**SET domain protein, putative (PF3D7_0403900) in Plasmodium falciparum**

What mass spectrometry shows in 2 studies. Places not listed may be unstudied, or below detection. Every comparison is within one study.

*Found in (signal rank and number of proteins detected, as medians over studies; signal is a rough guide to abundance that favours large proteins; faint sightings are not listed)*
* cultured cells | no. 2300 of 4100 (1 study)
* gametocytes | no. 2700 of 4300 (1 study)

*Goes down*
* Plasmodium falciparum gametocytes in cultured human red blood cells; GD1 knockout vs wild type, day 3: 1.6x (n=5)
* Plasmodium falciparum gametocytes in cultured human red blood cells; GD1 knockout vs wild type, day 5: 2.5x (n=5)

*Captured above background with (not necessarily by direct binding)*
* histone H3 tail peptide pull-downs from nuclear extract of mixed-stage asexual Plasmodium falciparum 3D7 parasites; H3K4me2 peptide vs unmodified peptide: 3.4x (n=6)
* histone H3 tail peptide pull-downs from nuclear extract of mixed-stage asexual Plasmodium falciparum 3D7 parasites; H3K4me3 peptide vs unmodified peptide: 3.3x (n=10)